# Cab39l (Calcium-binding protein 39-like) in Mus musculus

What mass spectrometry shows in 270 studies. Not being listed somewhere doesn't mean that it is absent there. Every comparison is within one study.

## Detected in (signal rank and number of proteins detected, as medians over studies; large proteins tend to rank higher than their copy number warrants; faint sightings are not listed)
  nucleus pulposus — no. 390 of 4300 (1 study)
  peripheral nerve — no. 440 of 2900 (1 study)
  brain endothelial cells — no. 630 of 4900 (4 studies, 290 to 1500)
  forebrain — no. 950 of 7600 (1 study)
  germinal vesicle oocytes — no. 790 of 3800 (2 studies, 750 to 830)
  hippocampal neurons — no. 1200 of 8000 (1 study)
  sciatic nerve — no. 1000 of 5500 (6 studies, 570 to 1700)
  C2C12 cells — no. 1200 of 7200 (1 study)
  MII oocytes — no. 1100 of 5200 (3 studies, 1000 to 2500)
  bone marrow inflammatory monocytes — no. 1400 of 6700 (1 study)
  oocytes — no. 1000 of 3600 (5 studies, 780 to 3900)
  oocytes and preimplantation embryos — no. 890 of 2600 (1 study)
  muscle-tendon junction — no. 1000 of 3400 (1 study)
  metaphase II oocytes — no. 750 of 1600 (1 study)
  dorsal root ganglion — no. 1700 of 7900 (3 studies, 1300 to 2000)
  quadriceps muscle — no. 1000 of 3100 (3 studies, 660 to 3300)
  N9 microglia — no. 1500 of 6300 (1 study)
  GT1-7 cells — no. 1200 of 3700 (1 study)
  2-cell embryo — no. 870 of 1800 (2 studies, 740 to 1000)
  submandibular gland — no. 1300 of 3900 (1 study)
  thoracic aorta — no. 1900 of 7900 (1 study)
  paw skin — no. 1800 of 6900 (2 studies, 1500 to 2100)
  glomeruli — no. 2100 of 9700 (1 study)
  mast cells — no. 1800 of 6600 (1 study)
  bone marrow-derived macrophages — no. 1900 of 7200 (2 studies, 1300 to 2500)
  late 2-cell embryo — no. 1600 of 5200 (2 studies, 880 to 2300)
  aorta — no. 1500 of 4600 (2 studies, 1300 to 1800)
  1-cell embryo — no. 1000 of 2000 (2 studies, 740 to 1300)
  subcutaneous adipose tissue — no. 2100 of 8700 (1 study)
  colon (Mus musculus with Citrobacter rodentium) — no. 1600 of 4700 (1 study)
  8-cell embryo — no. 1200 of 2400 (3 studies, 760 to 2100)
  pelvis — no. 1900 of 6100 (1 study)
  calvaria — no. 1600 of 4600 (1 study)
  late 1-cell embryo — no. 1800 of 5200 (2 studies, 960 to 2600)
  forearm bone — no. 2000 of 6400 (1 study)
  4-cell embryo — no. 1100 of 2000 (3 studies, 730 to 2300)
  visceral adipose tissue — no. 2300 of 8700 (1 study)
  testis — no. 1900 of 5900 (7 studies, 1100 to 6300)
  lung — no. 2000 of 6500 (12 studies, middle half 1800 to 2400)
  femur — no. 2000 of 6200 (1 study)
  heart — no. 1800 of 5200 (10 studies, middle half 1300 to 3600)
  cortical astrocytes — no. 2100 of 6500 (1 study)
  full-grown oocytes — no. 1500 of 3200 (2 studies, 1400 to 1500)
  morula — no. 1500 of 3300 (3 studies, 890 to 2600)
  stomach — no. 2300 of 7700 (3 studies, 1600 to 3000)
  retina — no. 2000 of 5300 (4 studies, 1300 to 2700)
  gonadal adipose tissue — no. 2200 of 6400 (1 study)
  kidney — no. 2100 of 5800 (20 studies, middle half 1600 to 2600)
  skeletal muscle — no. 1800 of 4200 (6 studies, 790 to 3200)
  tendon — no. 1700 of 3600 (1 study)
  large intestine — no. 2400 of 7300 (1 study)
  aortic arch — no. 1200 of 1700 (1 study)
  soleus muscle — no. 2000 of 4800 (3 studies, 790 to 3200)
  heart left ventricle — no. 2100 of 5100 (1 study)
  kidney glomerulus — no. 2700 of 8800 (1 study)
  astrocytes — no. 2400 of 6800 (2 studies, 1600 to 3300)
  colon — no. 2700 of 8200 (4 studies, 1700 to 3400)
  subcutaneous white adipose tissue — no. 2400 of 6100 (3 studies, 1900 to 2600)
  intestine — no. 2600 of 7600 (3 studies, 1500 to 3600)
  cortex — no. 2500 of 6700 (1 study)
  mini-oocytes — no. 2400 of 6000 (1 study)
  bone marrow — no. 2700 of 7600 (2 studies, 2000 to 3400)
  pancreatic islets — no. 2800 of 7200 (2 studies, 1700 to 3800)
  right atrium — no. 2400 of 5500 (2 studies, 2200 to 2600)
  hypothalamus — no. 2600 of 6300 (5 studies, 730 to 3600)
  NSC-34 cells — no. 2600 of 6300 (1 study)
  embryonic stem cells — no. 2500 of 5700 (4 studies, 1400 to 5700)
  muscle — no. 2000 of 3500 (1 study)
  IMG microglial cells — no. 2900 of 7700 (2 studies, 2100 to 3700)
  B cells — no. 2800 of 6800 (2 studies, 2700 to 2800)
  striatum — no. 2900 of 7200 (4 studies, 930 to 3800)
  Th2 cells — no. 2900 of 7200 (2 studies, 1200 to 4600)
  epididymal white adipose tissue — no. 2800 of 6700 (2 studies, 2200 to 3400)
  pancreas — no. 2900 of 7400 (2 studies, 1900 to 3900)
  round spermatids — no. 2700 of 6100 (2 studies, 2300 to 3000)
  MH22a cells — no. 2700 of 6300 (1 study)
  hippocampus — no. 2800 of 6600 (11 studies, middle half 2100 to 3200)
  thalamus — no. 3200 of 8800 (1 study)
  left atrium — no. 2500 of 5300 (2 studies, 2300 to 2700)
  brain — no. 2700 of 6000 (24 studies, middle half 1700 to 3300)
  intestinal epithelial cells — no. 3000 of 7300 (1 study)
  midbrain — no. 2500 of 5100 (1 study)
  cytotoxic T cells — no. 2900 of 6800 (2 studies, 2500 to 3200)
  NCU10K cells — no. 2100 of 3600 (1 study)
  saliva — no. 1800 of 2700 (1 study)
  alveolar type 2 cells — no. 2200 of 3700 (1 study)
  spleen — no. 3100 of 7000 (10 studies, middle half 2400 to 3800)
  microglia — no. 2900 of 6300 (7 studies, 570 to 4400)
  cerebellum — no. 2900 of 6300 (4 studies, 2500 to 3900)
  sublingual gland — no. 2300 of 3900 (1 study)
  primary neurons — no. 3600 of 9200 (1 study)
  liver — no. 2900 of 5700 (45 studies, middle half 2200 to 3200)
  activated B cells — no. 3400 of 7800 (2 studies, 2600 to 4200)
  thymus — no. 3400 of 7900 (2 studies, 2300 to 4600)
  gastric epithelial cells — no. 2600 of 4400 (1 study)
  liver sinusoidal endothelial cells — no. 3200 of 6500 (1 study)
  cultured microglia — no. 3300 of 7000 (1 study)
  kidney tubules — no. 3100 of 6100 (2 studies, 3000 to 3300)
  brown adipose tissue — no. 3100 of 6000 (5 studies, 1900 to 3700)
  adipose tissue — no. 3300 of 6500 (1 study)
  tenocytes — no. 3200 of 6200 (1 study)
  ovary — no. 3600 of 7900 (1 study)
  gastrocnemius muscle — no. 2900 of 4700 (2 studies, 2500 to 3200)
  marginal zone B cells — no. 3000 of 4900 (1 study)
  splenic marginal zone B cells — no. 3000 of 4900 (1 study)
  cortical neurons — no. 3200 of 5500 (3 studies, 870 to 5600)
  CD4+ T cells — no. 3700 of 7200 (4 studies, 2900 to 4100)
  pluripotent stem cells — no. 3600 of 7000 (1 study)
  cerebral cortex — no. 3600 of 6900 (6 studies, 1300 to 5200)
  spleen B cells — no. 3400 of 5900 (2 studies, 3200 to 3600)
  diaphragm — no. 3500 of 6100 (1 study)
  CD8+ T cells — no. 3800 of 7100 (5 studies, 1800 to 4800)
  glomerulus — no. 2900 of 4200 (1 study)
  blastocyst — no. 3300 of 5100 (2 studies, 2700 to 3900)
  gonadal white adipocytes — no. 4000 of 7600 (1 study)
  pericytes — no. 3300 of 5000 (1 study)
  NIH-3T3 cells — no. 3900 of 6800 (1 study)
  peritoneal macrophages — no. 4000 of 6800 (1 study)
  spinal cord stem cell cultures — no. 4300 of 7700 (1 study)
  activated splenocytes — no. 3500 of 5000 (1 study)
  nucleus accumbens — no. 3700 of 5400 (1 study)
  spermatocytes — no. 4300 of 7000 (1 study)
  embryo head — no. 4400 of 7400 (1 study)
  embryonic fibroblasts — no. 4300 of 6900 (9 studies, middle half 3300 to 4400)
  CGR8 cells — no. 4100 of 6000 (1 study)
  spermatogonia — no. 4600 of 7300 (1 study)
  prefrontal cortex — no. 4300 of 6200 (1 study)
  podocytes — no. 4800 of 7400 (1 study)
  spinal cord macrophages — no. 5100 of 8400 (1 study)
  T cells — no. 4900 of 7400 (1 study)
  small intestine — no. 4800 of 6900 (1 study)
  fibroblasts — no. 5300 of 7900 (1 study)

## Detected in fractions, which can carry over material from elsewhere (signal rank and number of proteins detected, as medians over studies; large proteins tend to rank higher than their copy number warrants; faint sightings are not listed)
  skeletal muscle, soluble fraction — no. 640 of 3100 (1 study)
  striatum, synaptosomes — no. 1100 of 7800 (1 study)
  bone marrow, cytoplasm — no. 1100 of 7300 (1 study)
  C2C12 cells, cytoplasm — no. 1100 of 6900 (1 study)
  bone marrow neutrophils, neutrophil extracellular traps — no. 1200 of 4600 (1 study)
  lung, nuclear extract — no. 1600 of 7400 (1 study)
  kidney, nuclear extract — no. 1600 of 7200 (1 study)
  brain microvessels, microvascular fragments — no. 1900 of 9100 (1 study)
  bone marrow, membranes — no. 2100 of 8900 (1 study)
  gonadal white adipocytes, culture medium — no. 1900 of 6900 (1 study)

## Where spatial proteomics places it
  cytoplasm — liver

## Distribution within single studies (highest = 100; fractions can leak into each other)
  right atrium 100, left atrium 71, right ventricle 12, left ventricle 5
  8-cell embryo 100, 4-cell embryo 97, late 2-cell embryo 88, late 1-cell embryo 84, down to blastocyst 44
  microglia 100, cultured microglia 54, BV-2 cells 9
  stomach 100, lung 85, brain 66, gonadal adipose tissue 63, down to heart 22
  sciatic nerve 100, dorsal spinal cord 61, dorsal root ganglion 57, paw skin 31
  fractions of neural stem cells: cytosol 100, whole 52, nucleus 12
  septum 100, tectum 35, cerebellum 33, striatum 30, down to frontal cortex 20

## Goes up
  72 h of epiblast-like cell induction vs untreated — mouse embryonic stem cells (E14TG2a) differentiated towards epiblast-like cells — 1.5x (n=4)
  4 weeks vs 1 week of age — kidney of C57BL/6J mice — 1.6x (n=10)
  Slc6a6 (TauT) knockout vs wild type — Lin-negative leukemia stem cells sorted from spleens of leukemic mice — 4.7x (n=5)
  pirfenidone vs vehicle in Nedd4-2 conditional knockout mice — lungs of adult mice with doxycycline-inducible Nedd4-2 deletion in lung epithelial cells and littermate controls — 1.7x (n=8)
  450 mOsm/l medium vs 350 mOsm/l control, both at 37 °C — quiescent primary lung fibroblasts from mice, grown to confluence in culture — 1.5x (n=2)
  Neisseria OMVs (50 µg/mL, 24 h) vs PBS — mouse macrophages in culture — 1.9x (n=3)
  Ndufs4 knockout vs non-targeting control — allograft tumors of mouse melanoma cells grown in C57BL/6 mice — 1.8x (n=4)
  round spermatids vs late diplotene spermatocytes — sorted male germ cells from mouse testis — 2.5x (n=3)
  zygotene vs leptotene spermatocytes — sorted male germ cells from mouse testis — 1.7x (n=3)

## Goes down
  LPS + IL-4 stimulation vs naive — primary B cells from mouse lymph nodes, activated in culture — 2.6x (n=3)
  anti-CD40 (40 h) vs naive — B cells purified from lymph nodes of adult C57BL/6 mice — 1.8x (n=3)
  anti-IgM (40 h) vs naive — B cells purified from lymph nodes of adult C57BL/6 mice — 1.8x (n=3)
  anti-IgM + anti-CD40 (40 h) vs naive — B cells purified from lymph nodes of adult C57BL/6 mice — 2x (n=3)
  blastocyst vs full-grown oocyte — blastocysts from C57BL/6J female x PWK/PhJ male mice, cultured in vitro from 8-cell embryos vs full-grown oocytes of C57BL/6J female mice — 4.3x (n=2)
  Acly shRNA knockdown vs control — mouse C3H10T1/2 cells — 2.1x (n=3)
  CD3/CD28 activation for 24 h vs non-stimulated, empty vector — primary CD4+ T cells from mice transduced with an empty vector — 1.7x (n=4)
  CD3/CD28 stimulation for 48 h vs not stimulated, Foxk1 knockout — CD8+ T cells from wild-type mice — 1.8x (n=4)
  RDEB vs wild type, 3-4 weeks old — forepaws of mice — 3x (n=3)
  muscle-specific Taz knockout vs wild type, both on high-fat diet with fish oil — gastrocnemius muscle of adult male mice — 1.8x (n=4)
  medium from Atg7 knockout adipocytes vs medium from wild type adipocytes, both on high-fat diet — medium conditioned for 24 h by gonadal white adipose tissue adipocytes from high-fat-diet-fed mice — 1.7x (n=4)
  AAV wild-type Rbm20 vs PBS, in wild-type mice — hearts of mice — 1.8x (n=4)
  wild-type Citrobacter rodentium infection vs uninfected — intestinal epithelial cells isolated from the colon of mice — 1.8x (n=2)
  4F mini-oocytes (day 21) vs in vivo fully grown oocytes — oocyte-like cells (mini-oocytes) induced in culture from mouse embryonic stem cells vs fully grown oocytes collected from ovaries of mice — 2x (n=3)
  8F mini-oocytes (day 21) vs in vivo fully grown oocytes — oocyte-like cells (mini-oocytes) induced in culture from mouse embryonic stem cells vs fully grown oocytes collected from ovaries of mice — 3.4x (n=3)
  human aromatase overexpression (AROM+) vs wild type — testis of 11-month-old male mice — 2.1x (n=3)
  Mov10l1 conditional knockout vs littermate control — testes of adult mice — 5.5x (n=5)

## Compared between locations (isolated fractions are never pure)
  isolated brain endothelial cells vs full brain tissue — Mus musculus — 6.4x higher (n=4)
  cerebellum vs frontal cortex — Mus musculus — 1.6x higher (n=8)
  villi vs crypts, both pair-fed — Mus musculus — 2.5x higher (n=7)
  kidney vs brain — Mus musculus — 1.5x higher (n=2)
  kidney vs liver, ZT4 — Mus musculus nuclear extract — 3.3x higher (n=3)
  kidney vs liver, ZT7 — Mus musculus nuclear extract — 2x higher (n=3)
  left atrium vs left ventricle — heart tissue of mice — 15x higher (n=3)
  lung vs liver, ZT7 — Mus musculus nuclear extract — 2.7x higher (n=3)
  lung vs liver, ZT10 — Mus musculus nuclear extract — 2x higher (n=3)
  nucleus vs whole cell input — mouse neural stem cells — 3.6x lower (n=4)
  nucleus vs cytosol — mouse neural stem cells — 7.3x lower (n=4)
  pDC vs cDC2 — Mus musculus — 1.8x lower (n=4)
  right atrium vs right ventricle — heart tissue of mice — 6.6x higher (n=3)